LOC542606, Uroporphyrinogen decarboxylase in Zea mays [B4FIM3]

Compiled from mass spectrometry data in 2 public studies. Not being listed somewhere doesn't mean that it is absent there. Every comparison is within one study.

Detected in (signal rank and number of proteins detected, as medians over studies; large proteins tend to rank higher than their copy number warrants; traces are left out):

- leaf [no. 540 of 1400 (2 studies, 320 to 750)]

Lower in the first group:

- low nitrogen (10% N) vs high nitrogen (100% N) [leaves of popcorn inbred line P2 (high nitrogen use efficiency) at V6 stage]: 1.8-fold (n=3)
- PEG osmotic stress vs control in tolerant line [leaves of popcorn maize seedlings of the osmotic-tolerant inbred line 1824-2]: 3.7-fold (n=3)
- PEG osmotic stress vs control in sensitive line [leaves of popcorn maize seedlings of the osmotic-sensitive inbred line 1877-3]: quantified only in Sensitive control (n=3)